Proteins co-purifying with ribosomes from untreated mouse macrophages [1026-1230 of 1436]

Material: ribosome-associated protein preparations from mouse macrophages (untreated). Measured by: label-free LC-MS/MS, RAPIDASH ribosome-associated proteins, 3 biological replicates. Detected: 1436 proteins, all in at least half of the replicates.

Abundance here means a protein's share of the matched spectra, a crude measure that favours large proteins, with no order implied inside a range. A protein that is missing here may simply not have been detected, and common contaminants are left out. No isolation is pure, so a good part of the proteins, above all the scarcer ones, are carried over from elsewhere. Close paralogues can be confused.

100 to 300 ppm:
Alg2 [Q9DBE8]: annotated in: endoplasmic reticulum; Cpsf6 [Q6NVF9]: annotated in: nucleus and nucleoplasm; Hk2 [O08528]: annotated in: mitochondrion and cytoplasm; Pds5a [Q6A026]: annotated in: nucleus.

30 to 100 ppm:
Afg2a [Q3UMC0]: annotated in: cytoplasm and mitochondrion; Akap8 [Q9DBR0]: annotated in: nucleus and nucleolus; Alb [P07724]: annotated in: secreted; Aldh3b1 [Q80VQ0]: annotated in: cell membrane; Ankzf1 [Q80UU1]: annotated in: cytoplasm; Anp32a [O35381]: annotated in: nucleus and cytoplasm; Ap1m1 [P35585]: annotated in: Golgi and cytoplasmic vesicle; Ap2s1 [P62743]: annotated in: cell membrane and membrane; Araf [P04627].
Arhgdib [Q61599]: annotated in: cytoplasm and cytosol; Arpc1a [Q9R0Q6]: annotated in: cytoplasm and cytoskeleton; Atp1a3 [Q6PIC6]: annotated in: cell membrane; Atp6v0c [P63082]: annotated in: cytoplasmic vesicle and clathrin-coated vesicle membrane; Brix1 [Q9DCA5]: annotated in: nucleus and nucleolus; C5ar1 [P30993]: annotated in: cell membrane and cytoplasmic vesicle; Calm1 [P0DP26]: annotated in: cytoplasm and cytoskeleton; Calu [O35887]: annotated in: endoplasmic reticulum and Golgi; Card19 [Q9D1I2]: annotated in: endoplasmic reticulum and mitochondrion.
Ccar2 [Q8VDP4]: annotated in: nucleus and cytoplasm; Ccdc61 [Q3UJV1]: annotated in: cytoplasm and cytoskeleton; Ccdc9 [Q8VC31]; Cdc42 [P60766]: annotated in: cell membrane and midbody; Cdc5l [Q6A068]: annotated in: nucleus and cytoplasm; Cdk12 [Q14AX6]: annotated in: nucleus; Cdk2 [P97377]: annotated in: cytoplasm and cytoskeleton; Cdk3 [Q80YP0]; Chmp4b [Q9D8B3]: annotated in: cytoplasm and cytosol.
Chtop [Q9CY57]: annotated in: nucleus and nucleolus; Clip2 [Q9Z0H8]: annotated in: cytoplasm and cytoskeleton; Cog1 [Q9Z160]: annotated in: Golgi; Cpeb4 [Q7TN98]: annotated in: cytoplasm and cell projection; Cpsf1 [Q9EPU4]: annotated in: nucleus and nucleoplasm; Creg1 [O88668]: annotated in: secreted; Cttn [Q60598]: annotated in: cytoplasm and cytoskeleton; Cul1 [Q9WTX6]; Cyc1 [Q9D0M3]: annotated in: mitochondrion.
Daxx [O35613]: annotated in: cytoplasm and nucleus; Ddx46 [Q569Z5]: annotated in: nucleus and cajal body; Ddx50 [Q99MJ9]: annotated in: nucleus and nucleolus; Ddx54 [Q8K4L0]: annotated in: nucleus and nucleolus; Dhx9 [O70133]: annotated in: nucleus and nucleoplasm; Dnajc11 [Q5U458]: annotated in: mitochondrion; Dnajc9 [Q91WN1]: annotated in: nucleus and cytoplasm; Dnase1 [P49183]: annotated in: secreted and zymogen granule; Dusp3 [Q9D7X3]: annotated in: nucleus and cytoplasm.
Dynlt3 [P56387]: annotated in: nucleus and cytoplasm; Efhd2 [Q9D8Y0]: annotated in: membrane raft; Ehd3 [Q9QXY6]: annotated in: recycling endosome membrane and cell membrane; Eif2b2 [Q99LD9]: annotated in: cytoplasm and cytosol; Eif2b4 [Q61749]: annotated in: cytoplasm and cytosol; Endod1 [Q8C522]: annotated in: secreted; Etf1 [Q8BWY3]: annotated in: cytoplasm; Exosc1 [Q9DAA6]: annotated in: nucleus and nucleolus; Exosc4 [Q921I9]: annotated in: cytoplasm and nucleus.
Exosc6 [Q8BTW3]: annotated in: cytoplasm and nucleus; Faf2 [Q3TDN2]: annotated in: cytoplasm and lipid droplet; Fam120c [Q8C3F2]; Fbxw11 [Q5SRY7]: annotated in: cytoplasm and nucleus; Fmnl2 [A2APV2]; Gak [Q99KY4]: annotated in: cytoplasm and perinuclear region; Gemin2 [Q9CQQ4]: annotated in: nucleus and gem; Gfap [P03995]: annotated in: cytoplasm; Gfm2 [Q8R2Q4]: annotated in: mitochondrion.
H3-5 [P02301]: annotated in: nucleus and chromosome; Hdac2 [P70288]: annotated in: nucleus and cytoplasm; Herc2 [Q4U2R1]: annotated in: cytoplasm and cytoskeleton; Htt [P42859]: annotated in: cytoplasm and nucleus; Itpr2 [Q9Z329]: annotated in: endoplasmic reticulum and cytoplasmic vesicle; Jak1 [P52332]: annotated in: endomembrane system; Keap1 [Q9Z2X8]: annotated in: cytoplasm and nucleus; Kgd4 [Q9CQX8]: annotated in: mitochondrion; Kri1 [Q8VDQ9].
Lamtor1 [Q9CQ22]: annotated in: lysosome and late endosome membrane; Lasp1 [Q61792]: annotated in: cytoplasm and cell cortex; Lgals9 [O08573]: annotated in: cytoplasm and nucleus; Lnpep [Q8C129]: annotated in: cell membrane and endomembrane system; Lrrc8c [Q8R502]: annotated in: cell membrane and endoplasmic reticulum; Lrrfip2 [Q91WK0]; Magoh [P61327]: annotated in: nucleus and cytoplasm; Malsu1 [Q9CWV0]: annotated in: mitochondrion; Map4 [P27546]: annotated in: cytoplasm and cytoskeleton.
Mapre1 [Q61166]: annotated in: cytoplasm and cytoskeleton; Med24 [Q99K74]: annotated in: nucleus; Mpp1 [P70290]: annotated in: cell membrane and cell projection; Mrpl20 [Q9CQL4]: annotated in: mitochondrion; Mrpl35 [Q9CQL6]: annotated in: mitochondrion; Mrpl51 [Q9CPY1]: annotated in: mitochondrion; Mrps33 [Q9D2R8]: annotated in: mitochondrion; Mtcl2 [E1U8D0]: annotated in: secreted and cytoplasm; Mtx2 [O88441]: annotated in: mitochondrion.
Myadm [O35682]: annotated in: membrane; Naga [Q9QWR8]: annotated in: lysosome; Naip2 [Q9QUK4]; Ncbp2 [Q9CQ49]: annotated in: nucleus and cytoplasm; Nceh1 [Q8BLF1]: annotated in: cell membrane and microsome; Ncln [Q8VCM8]: annotated in: endoplasmic reticulum; Ndufb4 [Q9CQC7]: annotated in: mitochondrion; Ndufb5 [Q9CQH3]: annotated in: mitochondrion; Ndufb6 [Q3UIU2]: annotated in: mitochondrion.
Ndufb7 [Q9CR61]: annotated in: mitochondrion; Nes [Q6P5H2]; Nkap [Q9D0F4]: annotated in: nucleus; Nmt2 [O70311]: annotated in: cytoplasm and membrane; Npc1 [O35604]: annotated in: late endosome membrane and lysosome; Npm3 [Q9CPP0]: annotated in: nucleus and nucleolus; Oas1a [P11928]: annotated in: cytoplasm and mitochondrion; Oas3 [Q8VI93]: annotated in: cytoplasm and nucleus; P4ha1 [Q60715]: annotated in: endoplasmic reticulum.
Pabpn1 [Q8CCS6]: annotated in: cytoplasm and nucleus; Padi4 [Q9Z183]: annotated in: cytoplasm and nucleus; Pdap1 [Q3UHX2]; Pdia4 [P08003]: annotated in: endoplasmic reticulum and melanosome; Pdk1 [Q8BFP9]: annotated in: mitochondrion; Phf5a [P83870]: annotated in: nucleus; Pip4k2b [Q80XI4]: annotated in: endoplasmic reticulum and cell membrane; Pip4k2c [Q91XU3]: annotated in: endoplasmic reticulum and cytoplasm; Ppib [P24369]: annotated in: endoplasmic reticulum and melanosome.
Ppp1cc [P63087]: annotated in: cytoplasm and nucleus; Prg2 [Q61878]: annotated in: secreted; Prp4k [Q61136]: annotated in: nucleus and chromosome; Prps1 [Q9D7G0]; Psme3 [P61290]: annotated in: nucleus and cytoplasm; Psmg1 [Q9JK23]: annotated in: cytoplasm and endoplasmic reticulum; Q9D937 (Uncharacterized protein C11orf98 homolog); Rab10 [P61027]: annotated in: cytoplasmic vesicle membrane and Golgi; Rab11b [P46638]: annotated in: recycling endosome membrane and cytoplasmic vesicle.
Rab14 [Q91V41]: annotated in: recycling endosome and early endosome membrane; Rab1b [Q9D1G1]: annotated in: cytoplasm and membrane; Rab35 [Q6PHN9]: annotated in: cell membrane and membrane; Rab3gap2 [Q8BMG7]: annotated in: cytoplasm and endoplasmic reticulum; Rab8a [P55258]: annotated in: cell membrane and Golgi; Rad21 [Q61550]: annotated in: nucleus and chromosome; Ralgapa2 [A3KGS3]: annotated in: cytoplasm; Ran [P62827]: annotated in: nucleus and cytoplasm; Ranbp1 [P34022].
Rbm42 [Q91V81]: annotated in: nucleus and cytoplasm; Rcn2 [Q8BP92]: annotated in: endoplasmic reticulum; Reps1 [O54916]: annotated in: membrane and clathrin-coated pit; Rfc2 [Q9WUK4]: annotated in: nucleus; Rfc3 [Q8R323]: annotated in: nucleus; Rfc4 [Q99J62]: annotated in: nucleus; Rmnd5a [Q80YQ8]: annotated in: nucleus and nucleoplasm; Rpl39 [P62892]: annotated in: cytoplasm; Rpp30 [O88796]: annotated in: nucleus and nucleolus.
Rps29 [P62274]: annotated in: cytoplasm and cytosol; Rps6ka4 [Q9Z2B9]: annotated in: nucleus; Rrp1b [Q91YK2]: annotated in: nucleus and nucleolus; Rrs1 [Q9CYH6]: annotated in: nucleus and nucleolus; RTRAF [Q9CQE8]: annotated in: nucleus and cytoplasm; Runx1 [Q03347]: annotated in: nucleus; Sdcbp [O08992]: annotated in: cell junction and focal adhesion; Sdf2l1 [Q9ESP1]: annotated in: endoplasmic reticulum; Sec13 [Q9D1M0]: annotated in: cytoplasmic vesicle and copii-coated vesicle membrane.
Selenof [Q9ERR7]: annotated in: endoplasmic reticulum; Serpinh1 [P19324]: annotated in: endoplasmic reticulum; Sgpl1 [Q8R0X7]: annotated in: endoplasmic reticulum; Sirpa [P97797]: annotated in: membrane; Slc25a22 [Q9D6M3]: annotated in: mitochondrion; Smarcd1 [Q61466]: annotated in: nucleus; Smpd4 [Q6ZPR5]: annotated in: endoplasmic reticulum and Golgi; Snrpd1 [P62315]: annotated in: cytoplasm and cytosol; Snrpe [P62305]: annotated in: cytoplasm and cytosol.
Snx1 [Q9WV80]: annotated in: endosome membrane and Golgi; Snx5 [Q9D8U8]: annotated in: endosome and early endosome; Spns1 [Q8R0G7]: annotated in: lysosome; Srbd1 [Q497V5]; Srgap2 [Q91Z67]: annotated in: cell membrane and cell projection; Srp9 [P49962]: annotated in: cytoplasm; Srprb [P47758]: annotated in: endoplasmic reticulum; Srrm2 [Q8BTI8]: annotated in: nucleus; Srsf6 [Q3TWW8]: annotated in: nucleus.
Stat1 [P42225]: annotated in: cytoplasm and nucleus; Strip1 [Q8C079]: annotated in: cytoplasm; Stx8 [O88983]: annotated in: membrane; Sub1 [P11031]: annotated in: nucleus; Syk [P48025]: annotated in: cell membrane and cytoplasm; Tefm [Q5SSK3]: annotated in: mitochondrion; Tlr13 [Q6R5N8]: annotated in: endosome membrane; Tlr7 [P58681]: annotated in: endosome membrane and endoplasmic reticulum; Tmem120a [Q8C1E7]: annotated in: cell membrane and nucleus.
Tmpo [Q61029]: annotated in: nucleus and chromosome; Tomm22 [Q9CPQ3]: annotated in: mitochondrion; Tra2b [P62996]: annotated in: nucleus; Trap1 [Q9CQN1]: annotated in: mitochondrion; Trim25 [Q61510]: annotated in: cytoplasm and stress granule; Trim26 [Q99PN3]: annotated in: cytoplasm and nucleus; Trip4 [Q9QXN3]: annotated in: nucleus and cytoplasm; Trmt10c [Q3UFY8]: annotated in: mitochondrion; Tssc4 [Q9JHE7]: annotated in: nucleus and cytoplasm.
Tufm [Q8BFR5]: annotated in: mitochondrion; Ubac2 [Q8R1K1]: annotated in: endoplasmic reticulum; Unc93b1 [Q8VCW4]: annotated in: endoplasmic reticulum and endosome; Utp23 [Q9CX11]: annotated in: nucleus and nucleolus; Vps11 [Q91W86]: annotated in: late endosome membrane and lysosome; Vps33a [Q9D2N9]: annotated in: cytoplasmic vesicle and late endosome membrane; Vps52 [Q8C754]: annotated in: Golgi and endosome membrane; Vwa8 [Q8CC88]: annotated in: mitochondrion; Yif1b [Q9CX30]: annotated in: endoplasmic reticulum and Golgi.
Znf326 [O88291]: annotated in: nucleus; Znf771 [Q8BJ90]: annotated in: nucleus; Zw10 [O54692]: annotated in: cytoplasm and endoplasmic reticulum.